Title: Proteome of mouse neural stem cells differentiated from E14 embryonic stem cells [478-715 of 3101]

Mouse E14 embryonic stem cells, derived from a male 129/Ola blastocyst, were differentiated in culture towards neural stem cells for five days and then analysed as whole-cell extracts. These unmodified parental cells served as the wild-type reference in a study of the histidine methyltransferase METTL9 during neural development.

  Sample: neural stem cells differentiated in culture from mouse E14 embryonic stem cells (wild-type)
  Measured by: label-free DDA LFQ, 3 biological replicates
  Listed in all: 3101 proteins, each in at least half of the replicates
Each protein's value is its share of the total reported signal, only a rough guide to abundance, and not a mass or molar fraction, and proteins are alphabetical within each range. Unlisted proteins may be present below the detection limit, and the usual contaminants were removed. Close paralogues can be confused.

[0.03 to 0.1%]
Aars1; Abce1; Abcf1; Actr1b; Actr3; Akap12; Anxa6; Ap2a2; Atp5f1d; Atxn10; Banf1; Birc6; Blmh; Btf3l4; Cand1; Capza1; Carhsp1.
Cars1; Cdc34; Ciapin1; Cit; Ckb; Clic1; Clta; Cnn2; Csde1; Cstf2; Ctbp2; Ctps1; Dapk1; Ddb1; Dhx15; Dnaja2; Dnm2.
Eed; Eif3a; Eif3b; Eif3i; Eif3l; Eif4g1; Eif5; Eloc; Emb; Ewsr1; Fam50a; Fbl; Fscn1; Gnai2; Gnl3; Gpd2; Gstm1.
Hspb1; Hyou1; Ipo7; L1td1; Lin28a; Lyar; Manf; Mbd3; Mcm2; Mcm3; Mcm5; Mthfd1; Myh10; Nat10; Nherf1; Nolc1; Pfdn1.
Pfdn5; Phb2; Pin1; Prep; Prpf31; Psat1; Psmb7; Psmc2; Psmc4; Psmc5; Psmc6; Psmd11; Psmd2; Psmd3; Psmd6; Rad23b; Rbm8a.
Rbmxl1; Rpl36; Rsl1d1; S100a6; Samhd1; Sarnp; Snd1; Snrpa; Snrpb/Snrpn; Snrpd2; Srm; Srsf10; Tpd52l2; U2af1; Ubqln2; Umps; Vac14.
Vars1.

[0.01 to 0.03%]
Acaca; Acp1; Acsl4; Actr1a; Adgrl1; Agps; Ahctf1; Aimp1; Ak2.
Ap1b1; Arpc4; Atp5pd; Atp5pf; Atp6v1a; Brix1; Bub3; Bzw1; Cad.
Casp3; Cbr1; Cd2ap; Cdc37; Cdk2ap1; Cnn3; Cnpy2; Copa; Copg1.
Cpsf6; Cs; Ctsd; Cul4b; Cyp51a1; Dars1; Dcps; Ddx18; Ddx3y.
Dhfr; Dhx36; Dnajc8; Dnajc9; Dnmt1; Dnttip2; Drg1; Dync1h1; Eef1e1.
Eif3d; Eif3k; Eif4b; Eif4e; Eif5b; Elob; Eny2; Eras; Flnb.
Get3; Gstp1/Gstp2; Gtf2i; Gtpbp4; Hat1; Hdlbp; Igf2bp3; Kif21a; Kpna4.
Krt18; Lasp1; Ldlr; Lig1; Luc7l; Magohb/Magoh; Mcm4; Mrfap1; Mvd.
Nap1l4; Ndufa4; Nedd4l; Nmt1; Nop2; Nop58; Nsfl1c; Nsun2; Nudt21.
Pabpn1; Pafah1b2; Pdia4; Pfdn6; Pls3; Pomp; Ppib; Ppm1g; Prps1.
Prps2; Psmb1; Psmb3; Psmb4; Psmb5; Psmd1; Ptpn6; Rab11b/Rab11a; Rangap1.
Rars1; Rbm39; Rfc2; Rpa3; Rpn1; Rtn4; Ruvbl2; Sars1; Septin2.
Sf1; Sf3b1; Sf3b6; Sms; Smyd5; Snrnp70; Snrpc; Snu13; Snx2.
Strap; Sumo1; Tars1; Tcea1; Tnpo1; Tra2b; Triobp; Trmt112; Tubb4a.
Txndc5; Ubap2l; Usp5; Vcl; Vdac3; Wars1; Yars1; Znf207; Znf638.